== STX12 protein (STX12) in Bos taurus ==

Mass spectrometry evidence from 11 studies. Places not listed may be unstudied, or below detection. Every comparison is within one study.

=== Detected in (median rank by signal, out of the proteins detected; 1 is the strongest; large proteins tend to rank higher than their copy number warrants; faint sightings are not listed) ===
- 4-6 cell embryo; #280 of 1600 (1 study)
- embryo; #310 of 1700 (1 study)
- 8-12 cell embryo; #350 of 1600 (1 study)
- blastocyst; #540 of 2000 (1 study)
- testis; #820 of 4400 (1 study)
- arcuate nucleus; #1500 of 4300 (1 study)
- MDBK cells (Bos taurus with Caprine alphaherpesvirus 1); #1300 of 3100 (1 study)
- MDBK cells; #1400 of 3100 (1 study)
- sperm; #1200 of 2100 (2 studies, 1100 to 1400)
- anterior pituitary; #1700 of 3800 (1 study)
- kidney; #2600 of 5200 (1 study)
- myoblasts; #3300 of 4800 (1 study)

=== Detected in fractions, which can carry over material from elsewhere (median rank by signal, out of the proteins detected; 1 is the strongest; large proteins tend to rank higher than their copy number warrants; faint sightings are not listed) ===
- rod outer segments, membranes; #440 of 2900 (1 study)

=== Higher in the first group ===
- primary bovine myoblast lines derived from skeletal muscle and expanded in culture | conventional differentiation medium vs undifferentiated myoblasts in myoblast medium | 2.2-fold (n=2)